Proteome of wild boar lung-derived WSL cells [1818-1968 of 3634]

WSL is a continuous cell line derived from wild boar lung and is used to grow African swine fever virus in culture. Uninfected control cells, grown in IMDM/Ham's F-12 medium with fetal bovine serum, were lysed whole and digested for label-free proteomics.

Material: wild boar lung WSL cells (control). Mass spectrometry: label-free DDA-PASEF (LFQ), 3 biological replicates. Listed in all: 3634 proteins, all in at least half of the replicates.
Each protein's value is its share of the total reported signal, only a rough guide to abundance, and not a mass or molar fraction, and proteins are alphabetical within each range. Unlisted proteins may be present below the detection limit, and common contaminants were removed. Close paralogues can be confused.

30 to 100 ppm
Gene or accession	Protein
CYP51A1	Lanosterol 14-alpha demethylase
DCTN6	Dynactin subunit 6
DHDH	Trans-1,2-dihydrobenzene-1,2-diol dehydrogenase
ENSSSCP00000000577	ENSSSCG00000000547 mitochondrial ribosomal protein S35 - VGNC Symbol VGNC:103303
ENSSSCP00000001070	ENSSSCG00000001000 enoyl-CoA delta isomerase 2 - VGNC Symbol VGNC:87532
ENSSSCP00000001575	ENSSSCG00000001457 SLA-DQ beta1 domain - NCBI gene (formerly Entrezgene) 100037921
ENSSSCP00000001959	ENSSSCG00000001792 elongation factor like GTPase 1 - VGNC Symbol VGNC:87572
ENSSSCP00000002581	ENSSSCG00000002381 NIMA related kinase 9 - VGNC Symbol VGNC:90679
ENSSSCP00000002980	ENSSSCG00000002762 telomeric repeat binding factor 2 - VGNC Symbol VGNC:93882
ENSSSCP00000003958	ENSSSCG00000003653 NADH:ubiquinone oxidoreductase subunit S5 - VGNC Symbol VGNC:90653
ENSSSCP00000004124	ENSSSCG00000003812 phosphoglucomutase 1 - VGNC Symbol VGNC:91355
ENSSSCP00000004287	ENSSSCG00000003966 phosphopantothenoylcysteine synthetase - VGNC Symbol VGNC:98209
ENSSSCP00000004552	ENSSSCG00000004216 ethylmalonyl-CoA decarboxylase 1 - VGNC Symbol VGNC:97972
ENSSSCP00000005924	ENSSSCG00000005528 NADH:ubiquinone oxidoreductase subunit A8 - VGNC Symbol VGNC:103139
ENSSSCP00000005928	ENSSSCG00000005532 mitochondrial ribosome recycling factor - VGNC Symbol VGNC:90402
ENSSSCP00000006950	ENSSSCG00000006522 glucosylceramidase beta - VGNC Symbol VGNC:98802
ENSSSCP00000007017	ENSSSCG00000006582 S100 calcium binding protein A14 - VGNC Symbol VGNC:92540
ENSSSCP00000007561	ENSSSCG00000007098 of 2 Hsap:D-aminoacyl-tRNA deacylase 1 - HGNC:16219
ENSSSCP00000009035	ENSSSCG00000008467 EMAP like 4 - VGNC Symbol VGNC:87685
ENSSSCP00000010325	ENSSSCG00000009668 clusterin - VGNC Symbol VGNC:86790
ENSSSCP00000010569	ENSSSCG00000009903 coenzyme Q5 methyltransferase - VGNC Symbol VGNC:97938
ENSSSCP00000010874	ENSSSCG00000010198 BMS1 ribosome biosis factor - VGNC Symbol VGNC:85848
ENSSSCP00000010887	ENSSSCG00000010211 coiled-coil domain containing 6 - VGNC Symbol VGNC:86304
ENSSSCP00000011143	ENSSSCG00000010454 interferon induced protein with tetratricopeptide repeats 5 - HGNC:13328
ENSSSCP00000011315	ENSSSCG00000010621 adducin 3 - VGNC Symbol VGNC:85118
ENSSSCP00000011449	ENSSSCG00000010739 C-terminal binding protein 2 - VGNC Symbol VGNC:87054
ENSSSCP00000011511	ENSSSCG00000010798 golgi associated gamma adaptin ear containing ARF binding protein 2 - VGNC Symbol VGNC:88432
ENSSSCP00000011571	ENSSSCG00000010853 epoxide hydrolase 1 - NCBI gene (formerly Entrezgene) 397639
ENSSSCP00000011733	ENSSSCG00000010999 SMU1 DNA replication regulator and spliceosomal factor - VGNC Symbol VGNC:95876
ENSSSCP00000011778	ENSSSCG00000011042 Ras suppressor protein 1 - VGNC Symbol VGNC:98298
ENSSSCP00000012185	ENSSSCG00000011433 WD repeat domain 82 - VGNC Symbol VGNC:94944
ENSSSCP00000012554	ENSSSCG00000011783 eukaryotic translation initiation factor 2B subunit epsilon - VGNC Symbol VGNC:87612
ENSSSCP00000013654	ENSSSCG00000012844 solute carrier family 25 member 22 - VGNC Symbol VGNC:92999
ENSSSCP00000013721	ENSSSCG00000012904 aryl hydrocarbon receptor interacting protein - VGNC Symbol VGNC:85204
ENSSSCP00000013824	ENSSSCG00000012999 calpain 1 - VGNC Symbol VGNC:86170
ENSSSCP00000014371	ENSSSCG00000013524 mitochondrial contact site and cristae organizing system subunit 13 - VGNC Symbol VGNC:100171
ENSSSCP00000016387	ENSSSCG00000015455 cullin 1 - VGNC Symbol VGNC:87087
ENSSSCP00000016592	ENSSSCG00000015650 MAPK activated protein kinase 2 - VGNC Symbol VGNC:90011
ENSSSCP00000017959	ENSSSCG00000016778 neurolysin - VGNC Symbol VGNC:90780
ENSSSCP00000018672	ENSSSCG00000017617 serine carboxypeptidase 1 - VGNC Symbol VGNC:92645
ENSSSCP00000018938	ENSSSCG00000017877 ankyrin repeat and FYVE domain containing 1 - VGNC Symbol VGNC:85314
ENSSSCP00000019919	ENSSSCG00000028696 flap structure-specific endonuclease 1 - VGNC Symbol VGNC:88085
ENSSSCP00000020060	ENSSSCG00000029119 pre-mRNA processing factor 6 - VGNC Symbol VGNC:95677
ENSSSCP00000021430	ENSSSCG00000026082 DnaJ heat shock protein family (Hsp40) member C3 - NCBI gene (formerly Entrezgene) 100154166
ENSSSCP00000022985	ENSSSCG00000023886 replication protein A3 - VGNC Symbol VGNC:92415
ENSSSCP00000023113	ENSSSCG00000026382 protein phosphatase 2 regulatory subunit Bepsilon - VGNC Symbol VGNC:91754
ENSSSCP00000023402	ENSSSCG00000008534 WD repeat domain 43 - HGNC:28945
ENSSSCP00000023449	ENSSSCG00000024127 abl interactor 1 - VGNC Symbol VGNC:95519
ENSSSCP00000023786	ENSSSCG00000023973 NOC2 like nucleolar associated transcriptional repressor - VGNC Symbol VGNC:90807
ENSSSCP00000024062	ENSSSCG00000025525 of 3 Hsap:glutamine amidotransferase like class 1 domain containing 3A - HGNC:1273
ENSSSCP00000024240	ENSSSCG00000026626 retention in endoplasmic reticulum sorting receptor 1 - VGNC Symbol VGNC:92215
ENSSSCP00000024246	ENSSSCG00000028602 GTP binding protein 4 - VGNC Symbol VGNC:95968
ENSSSCP00000024351	ENSSSCG00000020856 protein phosphatase methylesterase 1 - VGNC Symbol VGNC:91713
ENSSSCP00000024945	ENSSSCG00000039619 peptidylprolyl cis/trans isomerase NIMA-interacting 1 - VGNC Symbol VGNC:100325
ENSSSCP00000025749	ENSSSCG00000015930 dehydrogenase/reductase 9 - VGNC Symbol VGNC:95822
ENSSSCP00000025978	ENSSSCG00000024180 acyl-CoA binding domain containing 3 - VGNC Symbol VGNC:95641
ENSSSCP00000026572	ENSSSCG00000003673 centrosomal protein 192 - VGNC Symbol VGNC:96946
ENSSSCP00000026990	ENSSSCG00000023172 of 1 Hsap:pseudouridine 5-phosphatase - HGNC:16818
ENSSSCP00000027469	ENSSSCG00000005110 spectrin repeat containing nuclear envelope protein 2 - VGNC Symbol VGNC:93662
ENSSSCP00000029145	ENSSSCG00000017306 integrin subunit beta 3 - NCBI gene (formerly Entrezgene) 397063
ENSSSCP00000029836	ENSSSCG00000016027 integrin subunit alpha V - VGNC Symbol VGNC:96380
ENSSSCP00000030001	ENSSSCG00000012382 of 2 Hsap:immunoglobulin binding protein 1 - HGNC:5461
ENSSSCP00000030010	ENSSSCG00000012619 septin 6 - VGNC Symbol VGNC:92723
ENSSSCP00000030069	ENSSSCG00000006369 F11 receptor - VGNC Symbol VGNC:87857
ENSSSCP00000030199	ENSSSCG00000012604 lysosomal associated membrane protein 2 - VGNC Symbol VGNC:89628
ENSSSCP00000031329	ENSSSCG00000009870 serine dehydratase like - VGNC Symbol VGNC:92665
ENSSSCP00000031433	ENSSSCG00000012981 RELA proto-onco NF-kB subunit - VGNC Symbol VGNC:92203
ENSSSCP00000031641	ENSSSCG00000009770 eukaryotic translation initiation factor 2B subunit alpha - HGNC:3257
ENSSSCP00000032162	ENSSSCG00000017360 upstream binding transcription factor - HGNC:12511
ENSSSCP00000032736	ENSSSCG00000017785 nuclear FMR1 interacting protein 2 - VGNC Symbol VGNC:90967
ENSSSCP00000033275	ENSSSCG00000039157 cytoplasmic linker associated protein 1 - VGNC Symbol VGNC:95829
ENSSSCP00000033664	ENSSSCG00000040825 PYM homolog 1 exon junction complex associated factor - VGNC Symbol VGNC:92021
ENSSSCP00000034888	ENSSSCG00000017809 gem nuclear organelle associated protein 4 - VGNC Symbol VGNC:88412
ENSSSCP00000035394	ENSSSCG00000009887 N-alpha-acetyltransferase 25 NatB auxiliary subunit - VGNC Symbol VGNC:96750
ENSSSCP00000036407	ENSSSCG00000037305 transmembrane protein 33 - VGNC Symbol VGNC:94171
ENSSSCP00000036535	ENSSSCG00000039301 UPF1 RNA helicase and ATPase - VGNC Symbol VGNC:94718
ENSSSCP00000036820	ENSSSCG00000033169 ribosomal protein S15 - NCBI gene (formerly Entrezgene) 397607
ENSSSCP00000038433	ENSSSCG00000031733 A-kinase anchoring protein 12 - VGNC Symbol VGNC:85216
ENSSSCP00000039004	ENSSSCG00000004382 SEC63 homolog protein translocation regulator - VGNC Symbol VGNC:103172
ENSSSCP00000039404	ENSSSCG00000036383 galectin 3 binding protein - VGNC Symbol VGNC:89695
ENSSSCP00000039535	ENSSSCG00000034167 solute carrier family 5 member 3 - VGNC Symbol VGNC:93144
ENSSSCP00000039542	ENSSSCG00000040859 LLGL scribble cell polarity complex component 1 - VGNC Symbol VGNC:89746
ENSSSCP00000039745	ENSSSCG00000010822 3(2) 5-bisphosphate nucleotidase 1 - VGNC Symbol VGNC:96673
ENSSSCP00000040428	ENSSSCG00000003780 crystallin zeta - VGNC Symbol VGNC:87025
ENSSSCP00000041005	ENSSSCG00000025545 histone deacetylase 6 - VGNC Symbol VGNC:88816
ENSSSCP00000041327	ENSSSCG00000031705 of 1 Hsap:golgi phosphoprotein 3 - HGNC:15452
ENSSSCP00000041516	ENSSSCG00000018008 synthesis of cytochrome C oxidase 1 - VGNC Symbol VGNC:92644
ENSSSCP00000041695	ENSSSCG00000031600 synaptogyrin 2 - HGNC:11499
ENSSSCP00000042575	ENSSSCG00000031129 sirtuin 5 - VGNC Symbol VGNC:92888
ENSSSCP00000043328	ENSSSCG00000022353 Rap1 GTPase-GDP dissociation stimulator 1 - VGNC Symbol VGNC:92087
ENSSSCP00000046757	ENSSSCG00000038397 protein tyrosine kinase 2 - VGNC Symbol VGNC:98840
ENSSSCP00000047136	ENSSSCG00000029388 phosphodiesterase 2A - VGNC Symbol VGNC:91251
ENSSSCP00000047141	ENSSSCG00000000466 exportin for tRNA - VGNC Symbol VGNC:95008
ENSSSCP00000047374	ENSSSCG00000028609 solute carrier family 12 member 4 - VGNC Symbol VGNC:92924
ENSSSCP00000047447	ENSSSCG00000039119 pyridoxal dependent decarboxylase domain containing 1 - HGNC:28995
ENSSSCP00000047748	ENSSSCG00000035432 HDGF like 3 - HGNC:24937
ENSSSCP00000047804	ENSSSCG00000000094 Sad1 and UNC84 domain containing 2 - VGNC Symbol VGNC:93619
ENSSSCP00000047843	ENSSSCG00000014794 nucleoporin 98 and 96 - VGNC Symbol VGNC:90988
ENSSSCP00000048882	ENSSSCG00000039221 MOB kinase activator 1A - VGNC Symbol VGNC:90290
ENSSSCP00000049912	ENSSSCG00000011535 ADP ribosylation factor like GTPase 8B - NCBI gene (formerly Entrezgene) 100515580
ENSSSCP00000051974	ENSSSCG00000038423 galactosidase alpha - VGNC Symbol VGNC:88474
ENSSSCP00000052588	ENSSSCG00000028052 obscurin like cytoskeletal adaptor 1 - VGNC Symbol VGNC:96195
ENSSSCP00000052706	ENSSSCG00000035995 inosine triphosphatase - VGNC Symbol VGNC:96384
ENSSSCP00000053534	ENSSSCG00000013533 RAN binding protein 3 - VGNC Symbol VGNC:92079
ENSSSCP00000053856	ENSSSCG00000004661 myelin expression factor 2 - VGNC Symbol VGNC:90507
ENSSSCP00000053946	ENSSSCG00000004651 galactokinase 2 - HGNC:4119
ENSSSCP00000053962	ENSSSCG00000039715 fumarylacetoacetate hydrolase domain containing 1 - HGNC:14169
ENSSSCP00000054054	ENSSSCG00000016406 extended synaptotagmin 2 - VGNC Symbol VGNC:87797
ENSSSCP00000054934	ENSSSCG00000024864 ataxin 10 - VGNC Symbol VGNC:85688
ENSSSCP00000054948	ENSSSCG00000005614 niban apoptosis regulator 2 - VGNC Symbol VGNC:90741
ENSSSCP00000055833	ENSSSCG00000032787 aminolevulinate dehydratase - VGNC Symbol VGNC:85234
ENSSSCP00000055883	ENSSSCG00000023472 flavin containing dimethylaniline monoxygenase 3 - VGNC Symbol VGNC:88172
ENSSSCP00000056247	ENSSSCG00000002506 VRK serine/threonine kinase 1 - VGNC Symbol VGNC:98408
ENSSSCP00000056536	ENSSSCG00000032083 mitochondrial ribosomal protein L37 - VGNC Symbol VGNC:90362
ENSSSCP00000056898	ENSSSCG00000000600 epidermal growth factor receptor pathway substrate 8 - VGNC Symbol VGNC:87749
ENSSSCP00000058094	ENSSSCG00000001100 capping protein regulator and myosin 1 linker 1 - VGNC Symbol VGNC:86192
ENSSSCP00000058374	ENSSSCG00000023118 basic leucine zipper and W2 domains 2 - VGNC Symbol VGNC:85922
ENSSSCP00000059166	ENSSSCG00000021624 ladinin 1 - VGNC Symbol VGNC:96400
ENSSSCP00000059556	ENSSSCG00000040546 paxillin - HGNC:9718
ENSSSCP00000059594	ENSSSCG00000023920 prolyl 3-hydroxylase 1 - HGNC:19316
ENSSSCP00000060026	ENSSSCG00000005177 SH3 domain containing GRB2 like 2 endophilin A1 - VGNC Symbol VGNC:92824
ENSSSCP00000061039	ENSSSCG00000006641 prune exopolyphosphatase 1 - VGNC Symbol VGNC:91890
ENSSSCP00000061600	ENSSSCG00000034379 mitogen-activated protein kinase kinase 3 - VGNC Symbol VGNC:99012
ENSSSCP00000061930	ENSSSCG00000022932 SNW domain containing 1 - VGNC Symbol VGNC:93302
ENSSSCP00000062241	ENSSSCG00000038913 HECT and RLD domain containing E3 ubiquitin protein ligase 4 - HGNC:24521
ENSSSCP00000062957	ENSSSCG00000008225 pentatricopeptide repeat domain 3 - VGNC Symbol VGNC:91940
ENSSSCP00000063145	ENSSSCG00000033518 LLGL scribble cell polarity complex component 2 - VGNC Symbol VGNC:89747
ENSSSCP00000063809	ENSSSCG00000017142 BAR/IMD domain containing adaptor protein 2 - VGNC Symbol VGNC:85748
ENSSSCP00000064504	ENSSSCG00000000293 integrin subunit alpha 5 - VGNC Symbol VGNC:89236
ENSSSCP00000064826	ENSSSCG00000027205 lysophosphatidylcholine acyltransferase 3 - VGNC Symbol VGNC:89790
ENSSSCP00000064828	ENSSSCG00000026612 translocase of inner mitochondrial membrane 50 - VGNC Symbol VGNC:93991
ENSSSCP00000064886	ENSSSCG00000034203 chromosome 10 C9orf64 homolog - VGNC Symbol VGNC:96167
ENSSSCP00000065420	ENSSSCG00000008337 AP2 associated kinase 1 - VGNC Symbol VGNC:100379
ENSSSCP00000066354	ENSSSCG00000007056 phospholipase C beta 1 - VGNC Symbol VGNC:95706
ENSSSCP00000066808	ENSSSCG00000016942 CWC27 spliceosome associated cyclophilin - VGNC Symbol VGNC:87097
ENSSSCP00000067006	ENSSSCG00000008496 eukaryotic translation initiation factor 2 alpha kinase 2 - VGNC Symbol VGNC:87607
ENSSSCP00000067943	ENSSSCG00000035658 vacuolar protein sorting 36 homolog - VGNC Symbol VGNC:94850
ENSSSCP00000068587	ENSSSCG00000006995 N-acylsphingosine amidohydrolase 1 - VGNC Symbol VGNC:96424
ENSSSCP00000069329	ENSSSCG00000011631 ubiquitin like modifier activating enzyme 5 - VGNC Symbol VGNC:94629
ENSSSCP00000070891	ENSSSCG00000008137 LIM zinc finger domain containing 1 - NCBI gene (formerly Entrezgene) 100511559
ENSSSCP00000071028	ENSSSCG00000016026 zinc finger CCCH-type containing 15 - VGNC Symbol VGNC:96221
ENSSSCP00000072455	ENSSSCG00000026794 sirtuin 2 - VGNC Symbol VGNC:92885
ENSSSCP00000073553	ENSSSCG00000032090 programmed cell death 6 - VGNC Symbol VGNC:98178
ENSSSCP00000074171	ENSSSCG00000007944 of 2 Hsap:CORO7-PAM16 readthrough - HGNC:44424
ENSSSCP00000074403	ENSSSCG00000023110 UBX domain protein 1 - VGNC Symbol VGNC:94674
FDX1	Adrenodoxin, mitochondrial
MAGED1	Melanoma-associated antigen D1
NRAS	GTPase NRas
SCAMP1	Secretory carrier-associated membrane protein 1
SELENOF	Selenoprotein F
SLC2A1	Solute carrier family 2, facilitated glucose transporter member 1